Homo sapiens ZNF660 Zinc finger protein 660

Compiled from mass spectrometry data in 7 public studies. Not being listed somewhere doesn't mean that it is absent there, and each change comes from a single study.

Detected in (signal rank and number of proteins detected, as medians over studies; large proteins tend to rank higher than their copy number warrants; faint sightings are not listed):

mesenchymal stem cells  #4100 of 7500 (1 study)
D283 Med cells  #6100 of 9600 (1 study)
Merkel cell carcinoma xenograft tumor (Homo sapiens with Mus musculus)  #7400 of 11000 (1 study)

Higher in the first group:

day 3 of neuronal differentiation vs undifferentiated iPSCs — human KOLF2.1J iPSCs differentiated into neurons in culture — 1.9× (n=5)
day 7 of neuronal differentiation vs undifferentiated iPSCs — human KOLF2.1J iPSCs differentiated into neurons in culture — 4.5× (n=5)
day 10 of neuronal differentiation vs undifferentiated iPSCs — human KOLF2.1J iPSCs differentiated into neurons in culture — 2.7× (n=5)
day 14 of neuronal differentiation vs undifferentiated iPSCs — human KOLF2.1J iPSCs differentiated into neurons in culture — 1.7× (n=5)

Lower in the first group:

YRDC knockdown vs control knockdown, both in high threonine medium — human GSC456 glioblastoma stem cells — 1.3× (n=4)
day 60 vs day 5 of maturation, cTnC D65A mutant — human iPSC-derived cardiomyocytes — quantified only in D65A day 5 (n=3)

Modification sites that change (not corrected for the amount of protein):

S23 phosphorylation (Q6AZW8): 4 days vs 0 min of differentiation — human pluripotent stem cells differentiating into cerebral organoids — 1.4× higher (n=4)
S23 phosphorylation (Q6AZW8): 8 days vs 0 min of differentiation — human pluripotent stem cells differentiating into cerebral organoids — 1.4× higher (n=4)